Rattus norvegicus Ppp6r2, Protein phosphatase 6, regulatory subunit 2

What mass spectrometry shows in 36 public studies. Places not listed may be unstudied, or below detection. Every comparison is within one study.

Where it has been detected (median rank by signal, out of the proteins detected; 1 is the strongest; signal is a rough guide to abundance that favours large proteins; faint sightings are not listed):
* INS-1E cells  rank 1600 of 10000 (1 study)
* spinal cord  rank 1600 of 6700 (2 studies, 440 to 2800)
* spermatids  rank 1700 of 4200 (1 study)
* medial amygdala  rank 1900 of 4500 (1 study)
* testis  rank 2300 of 5600 (1 study)
* cortical neurons  rank 2300 of 4700 (1 study)
* spermatocytes  rank 2200 of 4300 (1 study)
* neurointermediate lobe of pituitary  rank 2900 of 7400 (2 studies)
* brain  rank 2100 of 3900 (3 studies, 1600 to 3700)
* medial prefrontal cortex  rank 2300 of 4500 (1 study)
* cerebral cortex  rank 2200 of 3900 (1 study)
* frontal cortex  rank 2700 of 5800 (2 studies, 1900 to 3600)
* hippocampus  rank 2600 of 4800 (7 studies, 1600 to 3100)
* astrocytes  rank 2300 of 3700 (1 study)
* liver  rank 2900 of 5200 (2 studies, 1800 to 4000)
* heart  rank 3200 of 6400 (3 studies, 3200 to 4100)
* prostate  rank 2700 of 3900 (1 study)
* cultured neuronal cells  rank 3400 of 6300 (1 study)
* INS-1 cells  rank 3000 of 4600 (1 study)
* nucleus accumbens  rank 3400 of 5900 (2 studies, 2200 to 4600)
* left atrium  rank 3300 of 5600 (1 study)
* right atrium  rank 3400 of 5700 (1 study)
* left ventricle  rank 3400 of 5400 (1 study)
* right ventricle  rank 3400 of 5300 (1 study)
* cerebellum molecular layer  rank 3300 of 5100 (1 study)
* NR8383 cells  rank 4200 of 6000 (1 study)

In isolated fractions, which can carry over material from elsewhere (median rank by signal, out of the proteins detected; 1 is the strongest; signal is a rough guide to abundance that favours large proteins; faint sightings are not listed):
* INS-1E cells, cytoplasm  rank 880 of 6800 (1 study)

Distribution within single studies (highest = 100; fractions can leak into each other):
* testis 100, kidney 40, skeletal muscle 40, lung 28
* fractions of INS-1E cells: cytoplasm 100, whole 39, nucleus 9, membranes 3

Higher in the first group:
* doxorubicin vs saline, in hearts of young Sprague-Dawley rats, males and females pooled: 1.6-fold (n=6)

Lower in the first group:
* angiotumoroid (tumor cells plus microvascular fragments) vs tumor cell spheroid, in angiotumoroids of primary rat breast tumor cells co-cultured with adipose-derived microvascular fragments in low-attachment culture vs spheroids of primary rat breast tumor cells grown in low-attachment culture: 2.1-fold (n=4)

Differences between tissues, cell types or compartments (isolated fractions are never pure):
* cytoplasm vs total lysate, in Rattus norvegicus INS-1E cells: 1.9-fold higher (n=3)
* membrane fraction vs total lysate, in Rattus norvegicus INS-1E cells: 15-fold lower (n=3)
* nucleus vs total lysate, in Rattus norvegicus INS-1E cells: 4.3-fold lower (n=3)
* testis vs kidney, in Rattus norvegicus: 2.6-fold higher (n=4)